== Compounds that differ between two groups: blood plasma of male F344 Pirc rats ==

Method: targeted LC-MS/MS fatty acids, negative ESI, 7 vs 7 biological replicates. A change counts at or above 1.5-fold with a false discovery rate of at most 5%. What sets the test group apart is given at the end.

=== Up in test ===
  EPA; 10-fold, q=5e-11
  Docosapentaenoic acid; 2.1-fold, q=4e-06

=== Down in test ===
  Dihomo-gamma-linolenic acid; 11-fold, q=3e-12
  Arachidonic acid; 9.9-fold, q=1e-12
  Mead acid; 4.8-fold, q=2e-08
  Docosahexaenoic acid; 4.1-fold, q=6e-09
  alpha-Linolenic acid; 4.1-fold, q=1e-07
  FA 22:3; 3.7-fold, q=1e-08
  FA 20:2; 3.3-fold, q=5e-08
  Palmitoleic acid; 2.7-fold, q=2e-05
  Eicosenoic acid; 2.3-fold, q=0.0005
  Oleic acid; 2.3-fold, q=3e-05
  Myristic acid; 2-fold, q=6e-05
  FA 17:1; 1.8-fold, q=0.001

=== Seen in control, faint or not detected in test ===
  FA 22:4; 7/7 replicates

The two groups: high-dose TP-252 plus naproxen vs control diet. Male F344 Pirc rats carry an Apc mutation and model familial adenomatous polyposis. For 20 weeks they were fed either a control AIN-93G diet or a combination of high-dose TP-252 (a chemically stable form of eicosapentaenoic acid, 3% EPA) and 200 ppm naproxen, a cyclooxygenase-inhibiting NSAID. Plasma fatty acids were measured by targeted LC-MS/MS.

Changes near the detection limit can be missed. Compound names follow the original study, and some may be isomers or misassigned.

The profile resembles that of high-dose TP-252 alone. EPA and n-3 docosapentaenoic acid rose, while arachidonic acid and dihomo-gamma-linolenic acid fell about tenfold. 22:4 was not detected in the treated rats.